== Mus musculus Lbr – Delta(14)-sterol reductase LBR (entries 1 to 229 of 458) ==

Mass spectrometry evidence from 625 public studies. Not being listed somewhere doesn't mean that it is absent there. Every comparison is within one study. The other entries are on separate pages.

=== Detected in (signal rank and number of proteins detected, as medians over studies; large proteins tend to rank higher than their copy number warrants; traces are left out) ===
• spleen B cells — no. 92 of 5900 (2 studies, 89 to 94)
• B cells — no. 94 of 6000 (3 studies, 66 to 2100)
• blood basophils — no. 76 of 3700 (1 study)
• bone marrow pro/pre-B cells — no. 86 of 4200 (1 study)
• naive CD4+ T cells — no. 81 of 3500 (4 studies, 57 to 150)
• induced regulatory T cells — no. 92 of 3800 (1 study)
• naive CD8+ T cells — no. 110 of 4700 (2 studies, 92 to 130)
• calvaria — no. 130 of 4600 (1 study)
• Hoxb8-FL cells — no. 120 of 2600 (1 study)
• bone marrow monocytes — no. 150 of 4100 (1 study)
• marginal zone B cells — no. 160 of 4900 (1 study)
• lung neutrophils — no. 150 of 4000 (2 studies, 140 to 160)
• splenic marginal zone B cells — no. 170 of 4900 (1 study)
• thymus — no. 210 of 7800 (3 studies, 190 to 650)
• bone marrow neutrophils — no. 150 of 3700 (4 studies, 82 to 230)
• femur — no. 200 of 6200 (1 study)
• lineage-negative bone marrow cells — no. 160 of 4000 (1 study)
• blood myeloid cells — no. 200 of 6000 (1 study)
• forearm bone — no. 200 of 6400 (1 study)
• Hoxb8-derived neutrophils — no. 160 of 3900 (1 study)
• hepatoma cells — no. 240 of 8600 (1 study)
• pelvis — no. 210 of 6100 (1 study)
• E0771 cells — no. 210 of 6000 (1 study)
• splenic CD4+ T cells — no. 120 of 1700 (1 study)
• J774A.1 cells — no. 230 of 5900 (1 study)
• CD4+ T cells — no. 240 of 6100 (9 studies, middle half 100 to 500)
• T cells — no. 220 of 5100 (4 studies, 69 to 380)
• T-cell blasts — no. 210 of 4100 (1 study)
• bone marrow inflammatory monocytes — no. 270 of 6700 (1 study)
• AML cells — no. 250 of 5600 (1 study)
• leukemia stem cells — no. 280 of 6100 (2 studies, 230 to 320)
• BMA3.1A7 cells — no. 270 of 5500 (1 study)
• glomerular endothelial cells — no. 230 of 4000 (1 study)
• spinal cord macrophages — no. 340 of 8400 (1 study)
• natural killer cells — no. 250 of 4600 (2 studies, 160 to 340)
• cytotoxic T cells — no. 310 of 6600 (5 studies, 260 to 470)
• MutuDC cells — no. 320 of 6400 (1 study)
• dendritic cells — no. 95 of 560 (1 study)
• spleen — no. 320 of 6100 (13 studies, middle half 250 to 490)
• liver endothelial cells — no. 270 of 4100 (1 study)
• peritoneal exudate cells — no. 310 of 4700 (1 study)
• CD8+ T cells — no. 370 of 6500 (14 studies, middle half 190 to 560)
• hematopoietic progenitor cells — no. 370 of 6600 (1 study)
• peritoneal mast cells — no. 310 of 4700 (1 study)
• colon epithelium (Mus musculus with Citrobacter rodentium) — no. 370 of 6300 (1 study)
• activated B cells — no. 430 of 7800 (2 studies, 310 to 560)
• γδT17 cells — no. 380 of 6100 (1 study)
• fetal liver HSPCs — no. 310 of 3800 (1 study)
• Hoxb8 progenitor cells — no. 350 of 4800 (1 study)
• hematopoietic stem cells — no. 200 of 1500 (3 studies, 120 to 640)
• peritoneal macrophages — no. 430 of 6800 (1 study)
• alveolar type 2 cells — no. 320 of 3700 (1 study)
• splenic red pulp macrophages — no. 430 of 6400 (1 study)
• activated CD4+ T cells — no. 370 of 4600 (2 studies, 310 to 420)
• activated splenocytes — no. 380 of 5000 (1 study)
• MH22a cells — no. 440 of 6300 (1 study)
• Th17 cells — no. 390 of 4600 (2 studies, 300 to 470)
• pluripotent stem cells — no. 480 of 7000 (1 study)
• dorsal root ganglion macrophages — no. 250 of 1900 (1 study)
• kidney abscess (Mus musculus with Staphylococcus aureus) — no. 270 of 2100 (1 study)
• bone marrow stromal cells — no. 160 of 800 (1 study)
• pre-B cells — no. 320 of 3000 (2 studies, 260 to 380)
• preMegE bone marrow progenitors — no. 380 of 4200 (1 study)
• lymph node T cells — no. 490 of 7000 (1 study)
• bone marrow — no. 340 of 2600 (5 studies, 220 to 420)
• intestinal epithelial cells — no. 570 of 7300 (1 study)
• N9 microglia — no. 540 of 6300 (1 study)
• kidney glomerulus — no. 640 of 8800 (1 study)
• brain endothelial cells — no. 400 of 3100 (7 studies, 170 to 850)
• intestinal organoids — no. 490 of 4600 (3 studies, 360 to 590)
• small intestine epithelium — no. 470 of 4200 (2 studies, 430 to 510)
• abscess interface (Mus musculus with Staphylococcus aureus) — no. 340 of 2200 (1 study)
• blood progenitor cells — no. 660 of 8300 (1 study)
• inhibitory forebrain neurons — no. 450 of 3800 (1 study)
• myeloid-derived suppressor cells — no. 140 of 340 (1 study)
• lung adenocarcinoma cells — no. 550 of 5500 (1 study)
• gastric epithelial cells — no. 510 of 4400 (1 study)
• mesangial cells — no. 460 of 3500 (1 study)
• forebrain — no. 680 of 7600 (1 study)
• RAW264.7 cells — no. 560 of 4900 (5 studies, 230 to 970)
• IMG microglial cells — no. 720 of 7700 (2 studies, 490 to 940)
• gastruloids — no. 580 of 5000 (1 study)
• colon epithelial cells — no. 570 of 4700 (5 studies, 330 to 1000)
• bone marrow myeloid cells — no. 140 of 300 (1 study)
• liver sinusoidal endothelial cells — no. 670 of 6500 (1 study)
• Ba/F3 cells — no. 590 of 4900 (3 studies, 320 to 910)
• Neuro-2a cells — no. 630 of 5200 (4 studies, 560 to 860)
• sublingual gland — no. 540 of 3900 (1 study)
• jejunum — no. 670 of 5400 (3 studies, 560 to 750)
• Paneth cells — no. 630 of 4600 (1 study)
• monocytic MDSCs — no. 400 of 1900 (1 study)
• cancer-associated fibroblasts — no. 710 of 5500 (1 study)
• MEF cells — no. 680 of 5100 (1 study)
• NSC-34 cells — no. 760 of 6300 (1 study)
• anterior presomitic mesoderm — no. 830 of 7500 (1 study)
• spermatogonia — no. 750 of 5900 (2 studies, 650 to 840)
• embryonic stem cells — no. 680 of 4900 (26 studies, middle half 460 to 910)
• LSK hematopoietic stem and progenitor cells — no. 380 of 1500 (1 study)
• pancreatic cancer cells — no. 820 of 7100 (1 study)
• preCFU-E bone marrow progenitors — no. 650 of 4400 (1 study)
• CGR8 cells — no. 760 of 6000 (1 study)
• cortical projection neurons — no. 380 of 1400 (1 study)
• posterior presomitic mesoderm — no. 850 of 7400 (1 study)
• microglia — no. 750 of 5600 (10 studies, middle half 470 to 1100)
• Paneth cells (Mus musculus with Salmonella enterica) — no. 680 of 4600 (1 study)
• LM3 cells — no. 760 of 5800 (1 study)
• lung — no. 720 of 5000 (21 studies, middle half 660 to 1100)
• spinal cord stem cell cultures — no. 720 of 4900 (1 study)
• EpH4 cells — no. 440 of 1800 (1 study)
• colon absorptive progenitor cells — no. 430 of 1600 (1 study)
• intestine — no. 920 of 7600 (3 studies, 520 to 1400)
• embryonic cerebral cortex — no. 830 of 6200 (2 studies, 780 to 880)
• cortical GFP-negative cells — no. 670 of 3900 (2 studies, 610 to 720)
• RAW264.7 cells (Mus musculus with Streptococcus suis) — no. 560 of 2800 (1 study)
• CT26 cells — no. 500 of 2100 (1 study)
• LLC cells — no. 800 of 5500 (1 study)
• synovial fluid — no. 480 of 2000 (1 study)
• Hepa 1-6 cells — no. 880 of 6100 (2 studies, 750 to 1000)
• head — no. 860 of 5800 (1 study)
• preosteoclasts — no. 840 of 5600 (1 study)
• embryo — no. 830 of 5400 (2 studies, 730 to 940)
• colon crypt stem cells — no. 460 of 1600 (1 study)
• kidney tubules — no. 900 of 6100 (2 studies, 880 to 930)
• Th2 cells — no. 980 of 7200 (2 studies, 220 to 1700)
• somites — no. 1000 of 7500 (1 study)
• spinal cord neural stem cells — no. 860 of 5400 (1 study)
• colon enterocytes — no. 460 of 1500 (1 study)
• Pfa1 cells — no. 780 of 4100 (1 study)
• cardiac outflow tract — no. 980 of 6200 (1 study)
• cortical thymic epithelial cells — no. 680 of 2900 (1 study)
• muscle stem cells — no. 970 of 5900 (2 studies, 510 to 1400)
• tenocytes — no. 1000 of 6200 (1 study)
• embryo head — no. 1100 of 7400 (1 study)
• hepatocellular carcinoma tumor — no. 420 of 1100 (1 study)
• intestinal crypts — no. 790 of 3800 (2 studies, 190 to 1400)
• mast cells — no. 1000 of 6600 (1 study)
• distal colon — no. 1000 of 6000 (1 study)
• BV-2 cells — no. 1100 of 6100 (4 studies, 620 to 2700)
• bEnd.3 cells — no. 990 of 5300 (2 studies, 960 to 1000)
• colon (Mus musculus with Citrobacter rodentium) — no. 940 of 4700 (1 study)
• KP-1 cells — no. 820 of 3600 (1 study)
• late 1-cell embryo — no. 990 of 5200 (2 studies, 940 to 1000)
• intestinal crypt (Paneth cell-enriched) — no. 430 of 1000 (1 study)
• retinal progenitor cells — no. 940 of 4700 (1 study)
• fibroblasts — no. 1100 of 6400 (2 studies)
• activated T cells — no. 660 of 2300 (1 study)
• proximal colon — no. 1100 of 5900 (1 study)
• lung endothelial cells — no. 420 of 900 (1 study)
• B16 cells — no. 1100 of 5600 (1 study)
• colon secretory progenitor cells — no. 470 of 1100 (1 study)
• neural stem cells — no. 900 of 4000 (3 studies, 560 to 1000)
• B16-F10 cells — no. 1200 of 7400 (1 study)
• KPK cells — no. 870 of 3700 (1 study)
• NIH-3T3 cells — no. 1000 of 4900 (7 studies, 820 to 1900)
• GT1-7 cells — no. 880 of 3700 (1 study)
• cultured microglia — no. 1200 of 7000 (1 study)
• small intestine — no. 1100 of 6000 (2 studies)
• heart endothelial cells — no. 420 of 820 (1 study)
• lung tumor — no. 1000 of 5000 (2 studies, 880 to 1200)
• late 2-cell embryo — no. 1100 of 5200 (2 studies, 990 to 1100)
• glomerulus — no. 950 of 4200 (5 studies, 420 to 1100)
• liver-recruited macrophages — no. 1000 of 4600 (1 study)
• paw skin — no. 1200 of 6900 (2 studies, 1100 to 1400)
• circle of Willis — no. 940 of 4000 (1 study)
• skeletal muscle endothelial cells — no. 430 of 810 (1 study)
• diaphragm — no. 1200 of 6100 (1 study)
• superior mesenteric artery — no. 750 of 2400 (1 study)
• skin fibroblasts — no. 1100 of 5400 (1 study)
• cecum — no. 1000 of 4200 (1 study)
• MII oocytes — no. 1100 of 5200 (3 studies, 920 to 1100)
• embryonic fibroblasts — no. 1100 of 4800 (26 studies, middle half 810 to 1400)
• C2C12 cells — no. 1200 of 6100 (2 studies, 740 to 1700)
• AML12 cells — no. 1000 of 4100 (3 studies, 980 to 1200)
• soleus muscle — no. 1100 of 4800 (5 studies, 930 to 1300)
• bone marrow-derived macrophages — no. 1200 of 5100 (11 studies, middle half 1000 to 1600)
• ileum (Mus musculus with Schistosoma mansoni) — no. 550 of 1100 (1 study)
• muscle satellite cells — no. 860 of 2700 (1 study)
• small cell lung cancer cells — no. 1300 of 5700 (1 study)
• macrophages — no. 1200 of 5500 (2 studies, 1200 to 1300)
• blastocyst — no. 1100 of 4200 (5 studies, 640 to 2300)
• immortalized bone marrow-derived macrophages — no. 1300 of 5700 (2 studies, 1100 to 1500)
• colon — no. 1000 of 3400 (11 studies, middle half 850 to 1200)
• submandibular gland — no. 1100 of 3900 (1 study)
• 4-cell embryo — no. 1100 of 3600 (2 studies, 1000 to 1100)
• saliva — no. 920 of 2700 (1 study)
• ileum — no. 700 of 1600 (3 studies, 550 to 860)
• round spermatids — no. 1400 of 6100 (2 studies)
• stomach — no. 1600 of 7700 (3 studies, 1100 to 1700)
• tail tendon — no. 870 of 2300 (1 study)
• right ventricle — no. 1300 of 4800 (4 studies, 960 to 2300)
• adipose tissue — no. 1500 of 6500 (1 study)
• RIL-175 cells — no. 790 of 1900 (1 study)
• CLU177 cells — no. 1200 of 4100 (1 study)
• Y1 cells — no. 1100 of 3400 (1 study)
• ovary — no. 1500 of 6900 (2 studies, 1200 to 1900)
• pancreatic cancer organoids — no. 1300 of 5100 (1 study)
• heart left ventricle — no. 1300 of 4600 (4 studies, 1100 to 2000)
• colon tuft cells — no. 540 of 830 (1 study)
• 8-cell embryo — no. 1200 of 3900 (2 studies, 1100 to 1200)
• lung fibroblasts — no. 1600 of 7100 (1 study)
• subcutaneous adipose tissue — no. 1800 of 8700 (1 study)
• gonadal white adipocytes — no. 1700 of 7600 (1 study)
• glomeruli — no. 1900 of 9700 (1 study)
• Hoxb8-derived macrophages — no. 1400 of 5100 (2 studies, 930 to 1900)
• NCU10K cells — no. 1200 of 3600 (1 study)
• right atrium — no. 1500 of 5500 (2 studies, 1100 to 1900)
• extensor digitorum longus muscle — no. 1200 of 3400 (2 studies, 1000 to 1300)
• spermatocytes — no. 1700 of 7000 (1 study)
• neocortex — no. 1400 of 5100 (1 study)
• visceral adipose tissue — no. 1900 of 8700 (1 study)
• left ventricle — no. 1400 of 4700 (6 studies, 930 to 2200)
• kidney — no. 1600 of 5700 (21 studies, middle half 1100 to 2000)
• 1-cell embryo — no. 1000 of 2500 (1 study)
• oocytes — no. 1300 of 3600 (4 studies, 1000 to 1900)
• cardiomyocytes — no. 1600 of 5800 (2 studies, 1200 to 2000)
• lymph node fibroblastic reticular cells — no. 1100 of 2800 (1 study)
• left atrium — no. 1500 of 5300 (2 studies, 1200 to 1800)
• osteoclasts — no. 1300 of 3400 (1 study)
• large intestine — no. 1800 of 7300 (1 study)
• cerebral microvessels — no. 1000 of 2300 (1 study)
• pancreas — no. 1800 of 7000 (3 studies, 1400 to 2400)
• hepatocytes — no. 1800 of 7100 (2 studies, 1300 to 2400)
• primary myoblasts — no. 1600 of 5000 (2 studies, 790 to 2300)
• intestinal villus — no. 700 of 1000 (1 study)
• TtT/GF cells — no. 1000 of 2000 (1 study)
• full-grown oocytes — no. 1400 of 3800 (2 studies, 1300 to 1500)
• immortalized macrophages — no. 1300 of 3400 (2 studies, 1200 to 1500)
• pancreatic epithelial cells — no. 1700 of 5400 (1 study)
• cornea — no. 770 of 1100 (1 study)